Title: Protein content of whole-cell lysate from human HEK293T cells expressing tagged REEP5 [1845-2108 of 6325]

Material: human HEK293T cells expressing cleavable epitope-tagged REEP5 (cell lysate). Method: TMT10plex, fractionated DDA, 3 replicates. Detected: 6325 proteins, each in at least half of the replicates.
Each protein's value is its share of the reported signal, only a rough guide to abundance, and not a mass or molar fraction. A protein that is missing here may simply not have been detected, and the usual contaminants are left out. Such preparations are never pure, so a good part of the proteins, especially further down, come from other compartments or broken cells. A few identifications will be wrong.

rank	gene	protein	abundance (ppm)
1845	RCOR3	REST corepressor 3	93
1846	PCYT2	Ethanolamine-phosphate cytidylyltransferase	93
1847	IVD	Isovaleryl-CoA dehydrogenase, mitochondrial	93
1848	ACO1	Cytoplasmic aconitate hydratase	93
1849	ERGIC1	Endoplasmic reticulum-Golgi intermediate compartment protein 1	93
1850	TRNT1	CCA tRNA nucleotidyltransferase 1, mitochondrial	93
1851	CCDC93	Coiled-coil domain-containing protein 93	93
1852	NAA35	N-alpha-acetyltransferase 35, NatC auxiliary subunit	93
1853	VAT1	Synaptic vesicle membrane protein VAT-1 homolog	93
1854	RPS25	Small ribosomal subunit protein eS25	93
1855	SRSF12	Serine/arginine-rich splicing factor 12	92
1856	MAP3K4	Mitogen-activated protein kinase kinase kinase 4	92
1857	IFT74	Intraflagellar transport protein 74 homolog	92
1858	FSCN1	Fascin	92
1859	NOL9	Polynucleotide 5'-hydroxyl-kinase NOL9	92
1860	GPX8	Probable glutathione peroxidase 8	92
1861	LCLAT1	Lysocardiolipin acyltransferase 1	92
1862	NELFA	Negative elongation factor A	92
1863	UBAP2	Ubiquitin-associated protein 2	92
1864	APRT	Adenine phosphoribosyltransferase	92
1865	WDR75	WD repeat-containing protein 75	92
1866	NCAPD3	Condensin-2 complex subunit D3	92
1867	ATP9B	Probable phospholipid-transporting ATPase IIB	91
1868	TOM1	Target of Myb1 membrane trafficking protein	91
1869	CSTB	Cystatin-B	91
1870	RCOR1	REST corepressor 1	91
1871	QSER1	Glutamine and serine-rich protein 1	91
1872	DNAJC11	DnaJ homolog subfamily C member 11	91
1873	HMGB2	High mobility group protein B2	91
1874	MAP1A	Microtubule-associated protein 1A	91
1875	OSGEPL1	tRNA N6-adenosine threonylcarbamoyltransferase, mitochondrial	91
1876	DHX38	Pre-mRNA-splicing factor ATP-dependent RNA helicase PRP16	91
1877	RALBP1	RalA-binding protein 1	91
1878	PRKAR2B	cAMP-dependent protein kinase type II-beta regulatory subunit	91
1879	DPCD	Protein DPCD	91
1880	NDUFA10	NADH dehydrogenase [ubiquinone] 1 alpha subcomplex subunit 10, mitochondrial	90
1881	MICAL3	[F-actin]-monooxygenase MICAL3	90
1882	PMM2	Phosphomannomutase 2	90
1883	PPP1R8	Nuclear inhibitor of protein phosphatase 1	90
1884	CIAPIN1	Anamorsin	90
1885	HSPA13	Heat shock 70 kDa protein 13	90
1886	PUS1	Pseudouridylate synthase 1 homolog	90
1887	SMS	Spermine synthase	90
1888	SNRPD2	Small nuclear ribonucleoprotein Sm D2	90
1889	UBE2A	Ubiquitin-conjugating enzyme E2 A	90
1890	MAX	Protein max	90
1891	ARHGEF12	Rho guanine nucleotide exchange factor 12	90
1892	PAPOLA	Poly(A) polymerase alpha	89
1893	SDF4	45 kDa calcium-binding protein	89
1894	CREB3L2	Cyclic AMP-responsive element-binding protein 3-like protein 2	89
1895	VAMP7	Vesicle-associated membrane protein 7	89
1896	PKN1	Serine/threonine-protein kinase N1	89
1897	MAGOH	Protein mago nashi homolog	89
1898	RNASEH2B	Ribonuclease H2 subunit B	89
1899	STAMBP	STAM-binding protein	89
1900	LSS	Lanosterol synthase	89
1901	BCAS2	Pre-mRNA-splicing factor SPF27	89
1902	TRO	Trophinin	89
1903	TRA2B	Transformer-2 protein homolog beta	89
1904	SORD	Sorbitol dehydrogenase	89
1905	TMEM214	Transmembrane protein 214	89
1906	CPNE3	Copine-3	88
1907	CSTF2T	Cleavage stimulation factor subunit 2 tau variant	88
1908	RFC4	Replication factor C subunit 4	88
1909	DIP2B	Disco-interacting protein 2 homolog B	88
1910	GPS1	COP9 signalosome complex subunit 1	88
1911	CCNH	Cyclin-H	88
1912	EIF3K	Eukaryotic translation initiation factor 3 subunit K	88
1913	ARFGEF2	Brefeldin A-inhibited guanine nucleotide-exchange protein 2	88
1914	TFIP11	Tuftelin-interacting protein 11	88
1915	TAF2	Transcription initiation factor TFIID subunit 2	88
1916	TOP1MT	DNA topoisomerase I, mitochondrial	88
1917	TMX3	Protein disulfide-isomerase TMX3	88
1918	CREBBP	CREB-binding protein	88
1919	YIPF4	Protein YIPF4	88
1920	ANXA7	Annexin A7	88
1921	SUCLA2	Succinate--CoA ligase [ADP-forming] subunit beta, mitochondrial	88
1922	SLC7A5	Large neutral amino acids transporter small subunit 1	88
1923	PPM1F	Protein phosphatase 1F	87
1924	NVL	Nuclear valosin-containing protein-like	87
1925	SCAF4	SR-related and CTD-associated factor 4	87
1926	PRPSAP1	Phosphoribosyl pyrophosphate synthase-associated protein 1	87
1927	CAPN2	Calpain-2 catalytic subunit	87
1928	FKBP9	Peptidyl-prolyl cis-trans isomerase FKBP9	87
1929	BUB3	Mitotic checkpoint protein BUB3	87
1930	PTPN23	Tyrosine-protein phosphatase non-receptor type 23	87
1931	CPT1A	Carnitine O-palmitoyltransferase 1, liver isoform	87
1932	AKR7A2	Aflatoxin B1 aldehyde reductase member 2	87
1933	USP19	Ubiquitin carboxyl-terminal hydrolase 19	87
1934	RPS6KA4	Ribosomal protein S6 kinase alpha-4	87
1935	ATP6V1B2	V-type proton ATPase subunit B, brain isoform	87
1936	P3H1	Prolyl 3-hydroxylase 1	87
1937	KIDINS220	Kinase D-interacting substrate of 220 kDa	87
1938	EIF3M	Eukaryotic translation initiation factor 3 subunit M	87
1939	DIMT1	Dimethyladenosine transferase	87
1940	CD47	Leukocyte surface antigen CD47	87
1941	LRRC1	Leucine-rich repeat-containing protein 1	87
1942	SERPINB6	Serpin B6	87
1943	NTPCR	Cancer-related nucleoside-triphosphatase	87
1944	ATXN2L	Ataxin-2-like protein	87
1945	PDIA5	Protein disulfide-isomerase A5	86
1946	TTC17	Tetratricopeptide repeat protein 17	86
1947	DCXR	L-xylulose reductase	86
1948	KRR1	KRR1 small subunit processome component homolog	86
1949	LEMD2	LEM domain-containing protein 2	86
1950	VPS36	Vacuolar protein-sorting-associated protein 36	86
1951	ZNF281	Zinc finger protein 281	86
1952	CSNK2B	Casein kinase II subunit beta	86
1953	PDZD8	PDZ domain-containing protein 8	86
1954	LRP1	Prolow-density lipoprotein receptor-related protein 1	86
1955	CMSS1	Protein CMSS1	86
1956	MESD	LRP chaperone MESD	86
1957	DOCK1	Dedicator of cytokinesis protein 1	86
1958	LZTFL1	Leucine zipper transcription factor-like protein 1	86
1959	TBC1D8B	TBC1 domain family member 8B	86
1960	WDR3	WD repeat-containing protein 3	86
1961	LIN7A	Protein lin-7 homolog A	85
1962	KIF14	Kinesin-like protein KIF14	85
1963	TIMM50	Mitochondrial import inner membrane translocase subunit TIM50	85
1964	RBBP5	Retinoblastoma-binding protein 5	85
1965	TBCE	Tubulin-specific chaperone E	85
1966	FABP5	Fatty acid-binding protein 5	85
1967	RPS19	Small ribosomal subunit protein eS19	85
1968	RPS6KA5	Ribosomal protein S6 kinase alpha-5	85
1969	DUS3L	tRNA-dihydrouridine(47) synthase [NAD(P)(+)]-like	85
1970	RHOG	Rho-related GTP-binding protein RhoG	85
1971	EXOSC7	Exosome complex component RRP42	85
1972	MASTL	Serine/threonine-protein kinase greatwall	85
1973	WDR12	Ribosome biogenesis protein WDR12	85
1974	RAB39A	Ras-related protein Rab-39A	84
1975	ERGIC3	Endoplasmic reticulum-Golgi intermediate compartment protein 3	84
1976	POLR1B	DNA-directed RNA polymerase I subunit RPA2	84
1977	HLCS	Biotin--protein ligase	84
1978	EPS15L1	Epidermal growth factor receptor substrate 15-like 1	84
1979	PHPT1	14 kDa phosphohistidine phosphatase	84
1980	CDC16	Cell division cycle protein 16 homolog	84
1981	MRPL43	Large ribosomal subunit protein mL43	84
1982	RAB13	Ras-related protein Rab-13	84
1983	CSTF1	Cleavage stimulation factor subunit 1	84
1984	PIN1	Peptidyl-prolyl cis-trans isomerase NIMA-interacting 1	84
1985	GTF2F1	General transcription factor IIF subunit 1	84
1986	CYB5R1	NADH-cytochrome b5 reductase 1	84
1987	UFSP2	Ufm1-specific protease 2	84
1988	PAPSS2	Bifunctional 3'-phosphoadenosine 5'-phosphosulfate synthase 2	83
1989	MTHFD2	Bifunctional methylenetetrahydrofolate dehydrogenase/cyclohydrolase, mitochondrial	83
1990	PALLD	Palladin	83
1991	RABGAP1	Rab GTPase-activating protein 1	83
1992	CCNT1	Cyclin-T1	83
1993	AKAP8L	A-kinase anchor protein 8-like	83
1994	NIT1	Deaminated glutathione amidase	83
1995	STMN1	Stathmin	83
1996	ACAT2	Acetyl-CoA acetyltransferase, cytosolic	83
1997	MFAP1	Microfibrillar-associated protein 1	83
1998	CBR3	Carbonyl reductase [NADPH] 3	83
1999	SKIC3	Superkiller complex protein 3	83
2000	EIF1	Eukaryotic translation initiation factor 1	83
2001	WDR62	WD repeat-containing protein 62	83
2002	GBA2	Non-lysosomal glucosylceramidase	83
2003	PRKCD	Protein kinase C delta type	83
2004	DPY19L1	Protein C-mannosyl-transferase DPY19L1	83
2005	WDR6	tRNA (34-2'-O)-methyltransferase regulator WDR6	82
2006	CASC3	Protein CASC3	82
2007	MRPS23	Small ribosomal subunit protein mS23	82
2008	CWC27	Spliceosome-associated protein CWC27 homolog	82
2009	ALDH2	Aldehyde dehydrogenase, mitochondrial	82
2010	MRPL20	Large ribosomal subunit protein bL20m	82
2011	MAST3	Microtubule-associated serine/threonine-protein kinase 3	82
2012	TES	Testin	82
2013	MAP7D3	MAP7 domain-containing protein 3	82
2014	HSPB1	Heat shock protein beta-1	82
2015	MRPL24	Large ribosomal subunit protein uL24m	82
2016	GSK3B	Glycogen synthase kinase-3 beta	82
2017	KIFC1	Kinesin-like protein KIFC1	82
2018	MRPL41	Large ribosomal subunit protein mL41	81
2019	ADD1	Alpha-adducin	81
2020	RRP9	U3 small nucleolar RNA-interacting protein 2	81
2021	GYG1	Glycogenin-1	81
2022	EXOC1	Exocyst complex component 1	81
2023	PTPN13	Tyrosine-protein phosphatase non-receptor type 13	81
2024	GEMIN2	Gem-associated protein 2	81
2025	FRA10AC1	Protein FRA10AC1	81
2026	MAST2	Microtubule-associated serine/threonine-protein kinase 2	81
2027	WLS	Protein wntless homolog	81
2028	RTF2	Replication termination factor 2	81
2029	UBXN7	UBX domain-containing protein 7	81
2030	EXOSC1	Exosome complex component CSL4	81
2031	HOOK1	Protein Hook homolog 1	81
2032	SUMO1	Small ubiquitin-related modifier 1	81
2033	ESRP2	Epithelial splicing regulatory protein 2	81
2034	WASHC5	WASH complex subunit 5	80
2035	STAT3	Signal transducer and activator of transcription 3	80
2036	CTBP2	C-terminal-binding protein 2	80
2037	ATG7	Ubiquitin-like modifier-activating enzyme ATG7	80
2038	OGDH	2-oxoglutarate dehydrogenase complex component E1	80
2039	SYNE2	Nesprin-2	80
2040	CNPY2	Protein canopy homolog 2	80
2041	LUZP1	Leucine zipper protein 1	80
2042	PIK3C2A	Phosphatidylinositol 4-phosphate 3-kinase C2 domain-containing subunit alpha	80
2043	RRAS2	Ras-related protein R-Ras2	80
2044	ATR	Serine/threonine-protein kinase ATR	80
2045	RALGPS2	Ras-specific guanine nucleotide-releasing factor RalGPS2	80
2046	WTAP	Pre-mRNA-splicing regulator WTAP	80
2047	PSMB7	Proteasome subunit beta type-7	80
2048	TACC3	Transforming acidic coiled-coil-containing protein 3	80
2049	YJU2	Splicing factor YJU2	80
2050	GOLM1	Golgi membrane protein 1	80
2051	PLOD2	Procollagen-lysine,2-oxoglutarate 5-dioxygenase 2	80
2052	AGPAT4	1-acyl-sn-glycerol-3-phosphate acyltransferase delta	80
2053	CCDC43	Coiled-coil domain-containing protein 43	80
2054	ATP6V1H	V-type proton ATPase subunit H	80
2055	HSD17B11	Estradiol 17-beta-dehydrogenase 11	79
2056	OSBPL9	Oxysterol-binding protein-related protein 9	79
2057	RTF1	RNA polymerase-associated protein RTF1 homolog	79
2058	DCP1A	mRNA-decapping enzyme 1A	79
2059	TOM1L2	TOM1-like protein 2	79
2060	SSR1	Translocon-associated protein subunit alpha	79
2061	HEXA	Beta-hexosaminidase subunit alpha	79
2062	DNAJC21	DnaJ homolog subfamily C member 21	79
2063	CYB5B	Cytochrome b5 type B	79
2064	SQLE	Squalene monooxygenase	79
2065	UBE2N	Ubiquitin-conjugating enzyme E2 N	79
2066	GALK1	Galactokinase	79
2067	ZNF768	Zinc finger protein 768	79
2068	FHOD1	FH1/FH2 domain-containing protein 1	79
2069	CYRIB	CYFIP-related Rac1 interactor B	79
2070	GPALPP1	GPALPP motifs-containing protein 1	78
2071	OTUD6B	Deubiquitinase OTUD6B	78
2072	PPIL1	Peptidyl-prolyl cis-trans isomerase-like 1	78
2073	CZIB	CXXC motif containing zinc binding protein	78
2074	PIGS	GPI-anchor transamidase component PIGS	78
2075	LIG1	DNA ligase 1	78
2076	CCDC134	Coiled-coil domain-containing protein 134	78
2077	FKBP3	Peptidyl-prolyl cis-trans isomerase FKBP3	78
2078	NRAS	GTPase NRas	78
2079	MAPK14	Mitogen-activated protein kinase 14	78
2080	CHTF18	Chromosome transmission fidelity protein 18 homolog	78
2081	RAE1	mRNA export factor RAE1	78
2082	FDX1	Adrenodoxin, mitochondrial	78
2083	ZNF800	Zinc finger protein 800	78
2084	IGF2BP2	Insulin-like growth factor 2 mRNA-binding protein 2	78
2085	LNPEP	Leucyl-cystinyl aminopeptidase	78
2086	HELQ	Helicase POLQ-like	77
2087	UBE4A	Ubiquitin conjugation factor E4 A	77
2088	GPD2	Glycerol-3-phosphate dehydrogenase, mitochondrial	77
2089	MACO1	Macoilin	77
2090	MTAP	S-methyl-5'-thioadenosine phosphorylase	77
2091	MRPS28	Small ribosomal subunit protein bS1m	77
2092	DPH5	Diphthine methyl ester synthase	77
2093	PEA15	Astrocytic phosphoprotein PEA-15	77
2094	XRCC1	DNA repair protein XRCC1	77
2095	CEP55	Centrosomal protein of 55 kDa	77
2096	RAB3GAP1	Rab3 GTPase-activating protein catalytic subunit	77
2097	ZZEF1	Zinc finger ZZ-type and EF-hand domain-containing protein 1	77
2098	ZFHX4	Zinc finger homeobox protein 4	77
2099	XPO4	Exportin-4	76
2100	CCDC86	Coiled-coil domain-containing protein 86	76
2101	MAD1L1	Mitotic spindle assembly checkpoint protein MAD1	76
2102	MRRF	Ribosome-recycling factor, mitochondrial	76
2103	NDUFA6	NADH dehydrogenase [ubiquinone] 1 alpha subcomplex subunit 6	76
2104	PDS5B	Sister chromatid cohesion protein PDS5 homolog B	76
2105	TXNDC9	Thioredoxin domain-containing protein 9	76
2106	THOC5	THO complex subunit 5	76
2107	IFT56	Intraflagellar transport protein 56	76
2108	NOM1	Nucleolar MIF4G domain-containing protein 1	76